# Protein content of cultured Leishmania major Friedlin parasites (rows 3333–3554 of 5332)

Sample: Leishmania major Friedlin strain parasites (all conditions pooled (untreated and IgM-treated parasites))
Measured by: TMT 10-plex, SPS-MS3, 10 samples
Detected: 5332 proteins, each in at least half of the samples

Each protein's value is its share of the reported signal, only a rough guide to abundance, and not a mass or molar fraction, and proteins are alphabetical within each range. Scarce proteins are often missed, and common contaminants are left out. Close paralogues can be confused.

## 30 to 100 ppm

| gene | accession | protein name |
| --- | --- | --- |
| LmjF.33.0730 | LmjF.33.0730:mRNA-p1 | WD domain, G-beta repeat, putative |

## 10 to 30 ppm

| symbol | protein id | protein name |
| --- | --- | --- |
| LmjF.01.0080 | LmjF.01.0080:mRNA-p1 | hypothetical protein, conserved |
| LmjF.01.0270 | LmjF.01.0270:mRNA-p1 | thioredoxin, putative |
| LmjF.01.0440 | LmjF.01.0440:mRNA-p1 | Protein of unknown function (DUF791), putative |
| LmjF.02.0220 | LmjF.02.0220:mRNA-p1 | phosphoglycan beta 1,2 arabinosyltransferase |
| LmjF.03.0170 | LmjF.03.0170:mRNA-p1 | hypothetical protein |
| LmjF.03.0210 | LmjF.03.0210:mRNA-p1 | CMGC/MAPK protein kinase, putative |
| LmjF.03.0890 | LmjF.03.0890:mRNA-p1 | NLI interacting factor-like phosphatase, putative |
| LmjF.03.0950 | LmjF.03.0950:mRNA-p1 | multicopper oxidase, putative |
| LmjF.04.0780 | LmjF.04.0780:mRNA-p1 | heat shock protein, putative |
| LmjF.04.1000 | LmjF.04.1000:mRNA-p1 | Voltage-gated Chloride channel Like 1, putative |
| LmjF.05.0260 | LmjF.05.0260:mRNA-p1 | hypothetical protein, conserved |
| LmjF.05.0570 | LmjF.05.0570:mRNA-p1 | hypothetical protein, conserved |
| LmjF.06.0340 | LmjF.06.0340:mRNA-p1 | serine peptidase, clan SC, family S9A-like protein |
| LmjF.06.0840 | LmjF.06.0840:mRNA-p1 | hypothetical protein, conserved |
| LmjF.06.1090 | LmjF.06.1090:mRNA-p1 | hypothetical protein, conserved |
| LmjF.07.0010 | LmjF.07.0010:mRNA-p1 | Ubiquitin-like modifier-activating enzyme ATG7, putative |
| LmjF.07.0070 | LmjF.07.0070:mRNA-p1 | hypothetical protein, conserved |
| LmjF.07.0140 | LmjF.07.0140:mRNA-p1 | hypothetical protein, conserved |
| LmjF.08.0220 | LmjF.08.0220:mRNA-p1 | ubiquitin-activating enzyme-like protein |
| LmjF.08.0250 | LmjF.08.0250:mRNA-p1 | hypothetical protein, conserved |
| LmjF.08.0450 | LmjF.08.0450:mRNA-p1 | signal peptidase type I, putative |
| LmjF.08.1180 | LmjF.08.1180:mRNA-p1 | hypothetical protein, conserved |
| LmjF.09.0050 | LmjF.09.0050:mRNA-p1 | endonuclease III, putative |
| LmjF.09.0080 | LmjF.09.0080:mRNA-p1 | RNA-binding protein 5-like protein |
| LmjF.09.0140 | LmjF.09.0140:mRNA-p1 | FHA domain/Ring finger domain containing protein, putative |
| LmjF.09.0260 | LmjF.09.0260:mRNA-p1 | G10 protein, putative |
| LmjF.09.0365 | LmjF.09.0365:mRNA-p1 | Ankyrin repeats (3 copies), putative |
| LmjF.09.0380 | LmjF.09.0380:mRNA-p1 | hypothetical protein, conserved |
| LmjF.09.0540 | LmjF.09.0540:mRNA-p1 | hypothetical protein, unknown function |
| LmjF.09.0630 | LmjF.09.0630:mRNA-p1 | PH domain containing protein, putative |
| LmjF.09.0700 | LmjF.09.0700:mRNA-p1 | hypothetical protein, conserved |
| LmjF.09.0850 | LmjF.09.0850:mRNA-p1 | ras family protein-like protein |
| LmjF.09.0900 | LmjF.09.0900:mRNA-p1 | ef-hand protein 5, putative |
| LmjF.09.1100 | LmjF.09.1100:mRNA-p1 | hypothetical protein, conserved |
| LmjF.09.1170 | LmjF.09.1170:mRNA-p1 | hypothetical protein, conserved |
| LmjF.09.1350 | LmjF.09.1350:mRNA-p1 | hypothetical protein, conserved |
| LmjF.09.1420 | LmjF.09.1420:mRNA-p1 | hypothetical protein, conserved |
| LmjF.10.0040 | LmjF.10.0040:mRNA-p1 | Gryzun, putative trafficking through Golgi, putative |
| LmjF.10.0320 | LmjF.10.0320:mRNA-p1 | hypothetical protein, conserved |
| LmjF.10.0550 | LmjF.10.0550:mRNA-p1 | hypothetical protein, conserved |
| LmjF.10.0580 | LmjF.10.0580:mRNA-p1 | chromatin assembly factor 1 subunit A, putative |
| LmjF.11.0390 | LmjF.11.0390:mRNA-p1 | hypothetical protein, conserved |
| LmjF.11.1280 | LmjF.11.1280:mRNA-p1 | tatD related deoxyribonuclease, putative |
| LmjF.12.0300 | LmjF.12.0300:mRNA-p1 | hypothetical protein, conserved |
| LmjF.12.1210 | LmjF.12.1210:mRNA-p1 | hypothetical protein, conserved |
| LmjF.12.1320 | LmjF.12.1320:mRNA-p1 | Vacuolar sorting protein 39 domain 1/Vacuolar sorting protein 39 domain 2, putative |
| LmjF.13.0610 | LmjF.13.0610:mRNA-p1 | actyltransferase-like protein |
| LmjF.13.0720 | LmjF.13.0720.2:mRNA-p1 | oxidoreductase-like protein |
| LmjF.13.1330 | LmjF.13.1330:mRNA-p1 | hypothetical protein, conserved |
| LmjF.13.1390 | LmjF.13.1390:mRNA-p1 | Beta-lactamase superfamily domain containing protein, putative |
| LmjF.13.1550 | LmjF.13.1550:mRNA-p1 | hypothetical protein, conserved |
| LmjF.14.0430 | LmjF.14.0430:mRNA-p1 | mRNA capping enzyme, beta chain, putative |
| LmjF.15.0920 | LmjF.15.0920:mRNA-p1 | protein phosphatase 2A regulatory subunit, putative |
| LmjF.15.1170 | LmjF.15.1170:mRNA-p1 | hypothetical protein, conserved |
| LmjF.15.1210 | LmjF.15.1210:mRNA-p1 | inositol/phosphatidylinositol phosphatase, putative |
| LmjF.15.1420 | LmjF.15.1420:mRNA-p1 | mismatch repair protein MSH3, putative |
| LmjF.16.0290 | LmjF.16.0290:mRNA-p1 | proteasome 26S non-ATPase subunit 9, putative |
| LmjF.17.1280 | LmjF.17.1280:mRNA-p1 | hypothetical protein, conserved |
| LmjF.18.0070 | LmjF.18.0070:mRNA-p1 | zinc-finger of a C2HC-type/Double zinc ribbon, putative |
| LmjF.18.0600 | LmjF.18.0600:mRNA-p1 | Zn-finger in Ran binding protein and others/FYVE zinc finger, putative |
| LmjF.18.0880 | LmjF.18.0880:mRNA-p1 | cyclosporin 16, putative |
| LmjF.18.1060 | LmjF.18.1060:mRNA-p1 | cysteine peptidase, Clan CA, family C2, putative |
| LmjF.18.1430 | LmjF.18.1430:mRNA-p1 | chaperone DNAJ protein, putative |
| LmjF.18.1560 | LmjF.18.1560:mRNA-p1 | hypothetical protein, conserved |
| LmjF.19.0170 | LmjF.19.0170:mRNA-p1 | hypothetical protein, conserved |
| LmjF.19.0250 | LmjF.19.0250:mRNA-p1 | centrosomal protein of 104 kDa |
| LmjF.19.0580 | LmjF.19.0580:mRNA-p1 | tubulin binding cofactor c, putative |
| LmjF.19.0750 | LmjF.19.0750:mRNA-p1 | hypothetical protein, conserved |
| LmjF.19.1440 | LmjF.19.1440:mRNA-p1 | mitogen-activated protein kinase 4 |
| LmjF.20.0180 | LmjF.20.0180:mRNA-p1 | hypothetical protein, conserved |
| LmjF.20.0420 | LmjF.20.0420:mRNA-p1 | ribosomal RNA-processing protein 8, putative |
| LmjF.20.0500 | LmjF.20.0500:mRNA-p1 | hypothetical protein, conserved |
| LmjF.20.0700 | LmjF.20.0700:mRNA-p1 | conserved protein, unknown function |
| LmjF.20.1260 | LmjF.20.1260:mRNA-p1 | hypothetical protein, unknown function |
| LmjF.20.1480 | LmjF.20.1480:mRNA-p1 | Myotubularin-related protein, putative |
| LmjF.20.1720 | LmjF.20.1720:mRNA-p1 | hypothetical protein, conserved |
| LmjF.21.0440 | LmjF.21.0440:mRNA-p1 | ubiquitin-conjugating enzyme-like protein |
| LmjF.21.1010 | LmjF.21.1010:mRNA-p1 | epsilon tubulin, putative |
| LmjF.22.1160 | LmjF.22.1160:mRNA-p1 | hypothetical protein, conserved |
| LmjF.22.1270 | LmjF.22.1270:mRNA-p1 | hypothetical protein, conserved |
| LmjF.23.0510 | LmjF.23.0510:mRNA-p1 | hypothetical protein, conserved |
| LmjF.23.0650 | LmjF.23.0650:mRNA-p1 | spliceosomal U5 snRNP-specific protein, putative |
| LmjF.23.1025 | LmjF.23.1025:mRNA-p1 | hypothetical protein, conserved |
| LmjF.23.1490 | LmjF.23.1490:mRNA-p1 | hypothetical protein, unknown function |
| LmjF.24.0790 | LmjF.24.0790:mRNA-p1 | hypothetical protein, conserved |
| LmjF.24.1710 | LmjF.24.1710:mRNA-p1 | ubiquitin-conjugating enzyme E2, putative |
| LmjF.24.2220 | LmjF.24.2220:mRNA-p1 | hypothetical protein, conserved |
| LmjF.25.1220 | LmjF.25.1220:mRNA-p1 | hypothetical protein, conserved |
| LmjF.25.1450 | LmjF.25.1450:mRNA-p1 | Peptide chain release factor 1, mitochondrial, putative |
| LmjF.25.1700 | LmjF.25.1700:mRNA-p1 | Leucine-rich repeat, putative |
| LmjF.25.1740 | LmjF.25.1740:mRNA-p1 | mitochondrial RNA binding complex 1 subunit, putative |
| LmjF.25.1910 | LmjF.25.1910:mRNA-p1 | hypothetical protein, conserved |
| LmjF.25.2250 | LmjF.25.2250:mRNA-p1 | hypothetical protein, conserved |
| LmjF.25.2310 | LmjF.25.2310:mRNA-p1 | hypothetical protein, conserved |
| LmjF.26.0210 | LmjF.26.0210:mRNA-p1 | Silent information regulator 2 related protein 1 |
| LmjF.26.0420 | LmjF.26.0420:mRNA-p1 | pseudouridylate synthase-like protein |
| LmjF.26.0490 | LmjF.26.0490:mRNA-p1 | DNA polymerase sigma-like protein |
| LmjF.26.1290 | LmjF.26.1290:mRNA-p1 | Cupin-like domain containing protein, putative |
| LmjF.26.2070 | LmjF.26.2070:mRNA-p1 | SUMO1/Ulp2, putative |
| LmjF.26.2160 | LmjF.26.2160:mRNA-p1 | hypothetical protein, unknown function |
| LmjF.26.2510 | LmjF.26.2510:mRNA-p1 | calcium/calmodulin-dependent protein kinase, putative |
| LmjF.26.2530 | LmjF.26.2530:mRNA-p1 | Serine/threonine protein phosphatase 2B, putative |
| LmjF.26.2610 | LmjF.26.2610:mRNA-p1 | FAD binding domain containing protein, putative |
| LmjF.27.0010 | LmjF.27.0010:mRNA-p1 | hypothetical protein, conserved |
| LmjF.27.0050 | LmjF.27.0050:mRNA-p1 | DEAD-box helicase-like protein |
| LmjF.27.1320 | LmjF.27.1320:mRNA-p1 | Cupin-like domain containing protein, putative |
| LmjF.27.1620 | LmjF.27.1620:mRNA-p1 | Eukaryotic translation initiation factor 4E-1 |
| LmjF.27.1840 | LmjF.27.1840:mRNA-p1 | Dual specificity phosphatase, catalytic domain containing protein, putative |
| LmjF.27.2060 | LmjF.27.2060:mRNA-p1 | hypothetical protein, conserved |
| LmjF.27.2250 | LmjF.27.2250.2:mRNA-p1 | EMG1/NEP1 methyltransferase, putative |
| LmjF.27.2290 | LmjF.27.2290:mRNA-p1 | acyl-CoA oxidase, putative |
| LmjF.27.2305 | LmjF.27.2305:mRNA-p1 | MORN repeat, putative |
| LmjF.28.0780 | LmjF.28.0780:mRNA-p1 | kinetoplast poly(A) polymerase 1 |
| LmjF.28.0800 | LmjF.28.0800:mRNA-p1 | calmodulin-like protein |
| LmjF.28.0910 | LmjF.28.0910:mRNA-p1 | endonuclease/exonuclease/phosphatase-like protein |
| LmjF.28.1190 | LmjF.28.1190:mRNA-p1 | copine i-like protein |
| LmjF.28.1230 | LmjF.28.1230:mRNA-p1 | SMP-30/Gluconolaconase/LRE-like region, putative |
| LmjF.28.1515 | LmjF.28.1515:mRNA-p1 | hypothetical protein, conserved |
| LmjF.28.1700 | LmjF.28.1700:mRNA-p1 | hypothetical protein, conserved |
| LmjF.28.2010 | LmjF.28.2010:mRNA-p1 | hypothetical protein, conserved |
| LmjF.28.2100 | LmjF.28.2100:mRNA-p1 | glycerophosphoryl diester phosphodiesterase, putative |
| LmjF.28.2350 | LmjF.28.2350:mRNA-p1 | hypothetical protein, conserved |
| LmjF.28.3005 | LmjF.28.3005:mRNA-p1 | glucosamine 6-phosphate N-acetyltransferase, putative |
| LmjF.29.0040 | LmjF.29.0040:mRNA-p1 | hypothetical protein, conserved |
| LmjF.29.0380 | LmjF.29.0380:mRNA-p1 | Domain of unknown function (DUF3451), putative |
| LmjF.29.0420 | LmjF.29.0420:mRNA-p1 | hypothetical protein, conserved |
| LmjF.29.0530 | LmjF.29.0530:mRNA-p1 | hypothetical protein, conserved |
| LmjF.29.1180 | LmjF.29.1180:mRNA-p1 | hypothetical protein, conserved |
| LmjF.29.1210 | LmjF.29.1210:mRNA-p1 | hypothetical protein, conserved |
| LmjF.29.1460 | LmjF.29.1460:mRNA-p1 | hypothetical protein, conserved |
| LmjF.29.1560 | LmjF.29.1560:mRNA-p1 | GTPase activator protein, putative |
| LmjF.29.1660 | LmjF.29.1660:mRNA-p1 | hypothetical protein, conserved |
| LmjF.29.2650 | LmjF.29.2650:mRNA-p1 | Nuclear condensing complex subunits, C-term domain containing protein, putative |
| LmjF.30.0010 | LmjF.30.0010:mRNA-p1 | Alpha/beta hydrolase family, putative |
| LmjF.30.0060 | LmjF.30.0060:mRNA-p1 | hypothetical protein, conserved |
| LmjF.30.0550 | LmjF.30.0550:mRNA-p1 | LMBR1-like membrane protein, putative |
| LmjF.30.0590 | LmjF.30.0590:mRNA-p1 | Bardet-Biedl syndrome 2 protein |
| LmjF.30.0830 | LmjF.30.0830.2:mRNA-p1 | prefoldin subunit, putative |
| LmjF.30.2065 | LmjF.30.2065:mRNA-p1 | hypothetical protein, conserved |
| LmjF.30.3320 | LmjF.30.3320:mRNA-p1 | hypothetical protein, conserved |
| LmjF.31.0030 | LmjF.31.0030:mRNA-p1 | RING-variant domain containing protein, putative |
| LmjF.31.0040 | LmjF.31.0040:mRNA-p1 | MFS/sugar transport protein, putative |
| LmjF.31.0130 | LmjF.31.0130:mRNA-p1 | hypothetical protein, unknown function |
| LmjF.31.0220 | LmjF.31.0220:mRNA-p1 | hypothetical protein, conserved |
| LmjF.31.0670 | LmjF.31.0670:mRNA-p1 | hypothetical protein, conserved |
| LmjF.31.1560 | LmjF.31.1560:mRNA-p1 | hypothetical protein, conserved |
| LmjF.31.2715 | LmjF.31.2715:mRNA-p1 | hypothetical protein, conserved |
| LmjF.31.2810 | LmjF.31.2810:mRNA-p1 | KH domain/Domain of unknown function (DUF1771)/Smr domain containing protein, putative |
| LmjF.31.3100 | LmjF.31.3100:mRNA-p1 | DnaJ domain containing protein, putative |
| LmjF.32.0120 | LmjF.32.0120:mRNA-p1 | MEKK-related kinase 1, putative |
| LmjF.32.0200 | LmjF.32.0200:mRNA-p1 | hypothetical protein, conserved |
| LmjF.32.1020 | LmjF.32.1020:mRNA-p1 | STE group serine/threonine-protein kinase, putative |
| LmjF.32.1620 | LmjF.32.1620:mRNA-p1 | hypothetical protein, conserved |
| LmjF.32.1650 | LmjF.32.1650:mRNA-p1 | hypothetical protein, conserved |
| LmjF.32.1790 | LmjF.32.1790:mRNA-p1 | hypothetical protein, conserved |
| LmjF.32.2230 | LmjF.32.2230:mRNA-p1 | ATP-dependent RNA helicase, putative |
| LmjF.32.2670 | LmjF.32.2670:mRNA-p1 | kinteoplast poly(A) polymerase complex 1 subunit, putative |
| LmjF.32.2720 | LmjF.32.2720:mRNA-p1 | Sybindin-like family, putative |
| LmjF.32.2985 | LmjF.32.2985:mRNA-p1 | hypothetical protein, conserved |
| LmjF.32.2990 | LmjF.32.2990.2:mRNA-p1 | hypothetical protein, conserved |
| LmjF.32.3690 | LmjF.32.3690:mRNA-p1 | hypothetical protein, conserved |
| LmjF.32.3890 | LmjF.32.3890:mRNA-p1 | AUT2/APG4/ATG4 cysteine peptidase, putative |
| LmjF.33.0230 | LmjF.33.0230:mRNA-p1 | palmitoyl acyltransferase 2, putative |
| LmjF.33.0295 | LmjF.33.0295:mRNA-p1 | autophagocytosis protein, putative |
| LmjF.33.1040 | LmjF.33.1040:mRNA-p1 | hypothetical protein, conserved |
| LmjF.33.1190 | LmjF.33.1190:mRNA-p1 | hypothetical protein, conserved |
| LmjF.33.2400 | LmjF.33.2400:mRNA-p1 | ras-like small GTPases, putative |
| LmjF.33.2450 | LmjF.33.2450.2:mRNA-p1 | hypothetical protein, conserved |
| LmjF.33.2790 | LmjF.33.2790:mRNA-p1 | GTP-binding elongation factor tu family protein, putative |
| LmjF.33.3230 | LmjF.33.3230:mRNA-p1 | 60S ribosomal protein L44 |
| LmjF.34.0220 | LmjF.34.0220:mRNA-p1 | emp24/gp25L/p24 family/GOLD, putative |
| LmjF.34.0630 | LmjF.34.0630:mRNA-p1 | hypothetical protein, conserved |
| LmjF.34.0730 | LmjF.34.0730:mRNA-p1 | Stage II sporulation protein E (SpoIIE), putative |
| LmjF.34.1130 | LmjF.34.1130:mRNA-p1 | hypothetical protein, conserved |
| LmjF.34.1350 | LmjF.34.1350:mRNA-p1 | hypothetical protein, conserved |
| LmjF.34.1440 | LmjF.34.1440:mRNA-p1 | hypothetical protein, conserved |
| LmjF.34.1470 | LmjF.34.1470:mRNA-p1 | EAP30/Vps36 family, putative |
| LmjF.34.1840 | LmjF.34.1840:mRNA-p1 | amastin-like surface protein, putative |
| LmjF.34.2250 | LmjF.34.2250:mRNA-p1 | Galactose oxidase, central domain containing protein, putative |
| LmjF.34.2650 | LmjF.34.2650:mRNA-p1 | Domain of unknown function DUF21, putative |
| LmjF.34.2750 | LmjF.34.2750:mRNA-p1 | methyltransferase-like protein |
| LmjF.34.3090 | LmjF.34.3090:mRNA-p1 | phosphatidylinositol phosphate kinase alpha |
| LmjF.34.3420 | LmjF.34.3420:mRNA-p1 | metallo-beta-lactamase superfamily, putative |
| LmjF.34.3600 | LmjF.34.3600:mRNA-p1 | adenosine kinase-like protein |
| LmjF.34.3815 | LmjF.34.3815:mRNA-p1 | ribosomal protein L14, putative |
| LmjF.34.3960 | LmjF.34.3960:mRNA-p1 | HECT-domain (ubiquitin-transferase), putative |
| LmjF.35.0220 | LmjF.35.0220:mRNA-p1 | hypothetical protein, conserved |
| LmjF.35.0310 | LmjF.35.0310:mRNA-p1 | Ankyrin repeats (3 copies), putative |
| LmjF.35.0620 | LmjF.35.0620:mRNA-p1 | hypothetical protein, unknown function |
| LmjF.35.0790 | LmjF.35.0790:mRNA-p1 | actin-like protein, putative |
| LmjF.35.1400 | LmjF.35.1400:mRNA-p1 | RNA binding protein, putative |
| LmjF.35.2230 | LmjF.35.2230:mRNA-p1 | hypothetical protein, conserved |
| LmjF.35.2470 | LmjF.35.2470:mRNA-p1 | hypothetical protein, conserved |
| LmjF.35.2860 | LmjF.35.2860:mRNA-p1 | hypothetical protein, conserved |
| LmjF.35.4110 | LmjF.35.4110:mRNA-p1 | HD domain containing protein, putative |
| LmjF.35.4360 | LmjF.35.4360:mRNA-p1 | DNA polymerase epsilon catalytic subunit, putative |
| LmjF.35.4990 | LmjF.35.4990:mRNA-p1 | sphingomyelin/ceramide phosphorylethanolamine synthase, bifunctional |
| LmjF.35.5270 | LmjF.35.5270:mRNA-p1 | WD domain, G-beta repeat, putative |
| LmjF.36.0210 | LmjF.36.0210:mRNA-p1 | SET domain protein, putative |
| LmjF.36.1020 | LmjF.36.1020:mRNA-p1 | hypothetical protein, conserved |
| LmjF.36.1330 | LmjF.36.1330:mRNA-p1 | heat shock protein, putative |
| LmjF.36.2050 | LmjF.36.2050:mRNA-p1 | kinetoplastid-specific phospho-protein phosphatase, putative |
| LmjF.36.2210 | LmjF.36.2210:mRNA-p1 | Plasma-membrane choline transporter, putative |
| LmjF.36.2500 | LmjF.36.2500:mRNA-p1 | chromatin assembly factor 1 subunit b-like protein |
| LmjF.36.2580 | LmjF.36.2580:mRNA-p1 | related to multifunctional cyclin-dependent kinase pho85-like protein |
| LmjF.36.3190 | LmjF.36.3190:mRNA-p1 | nucleic acid binding protein, putative |
| LmjF.36.3360 | LmjF.36.3360:mRNA-p1 | Bromodomain, putative |
| LmjF.36.3490 | LmjF.36.3490:mRNA-p1 | Protein of unknown function (DUF2870), putative |
| LmjF.36.3580 | LmjF.36.3580:mRNA-p1 | Protein of unknown function (DUF2009), putative |
| LmjF.36.4000 | LmjF.36.4000:mRNA-p1 | hypothetical protein, conserved |
| LmjF.36.4145 | LmjF.36.4145:mRNA-p1 | DNA-directed RNA polymerase I subunit, putative |
| LmjF.36.4290 | LmjF.36.4290:mRNA-p1 | ADP-ribosylation factor family, putative |
| LmjF.36.4470 | LmjF.36.4470:mRNA-p1 | chaperone protein DnaJ, putative |
| LmjF.36.4630 | LmjF.36.4630:mRNA-p1 | Ham1 family, putative |
| LmjF.36.4680 | LmjF.36.4680:mRNA-p1 | hypothetical protein, conserved |
| LmjF.36.4770 | LmjF.36.4770:mRNA-p1 | mitochondrial RNA binding complex 1 subunit, putative |
| LmjF.36.4960 | LmjF.36.4960:mRNA-p1 | hypothetical protein, unknown function |
| LmjF.36.5480 | LmjF.36.5480:mRNA-p1 | hypothetical protein, conserved |
| LmjF.36.5930 | LmjF.36.5930:mRNA-p1 | hypothetical protein, conserved |
| LmjF.36.6390 | LmjF.36.6390:mRNA-p1 | methylenetetrahydrofolate reductase, putative |
| LmjF.36.6525 | LmjF.36.6525:mRNA-p1 | hypothetical protein, conserved |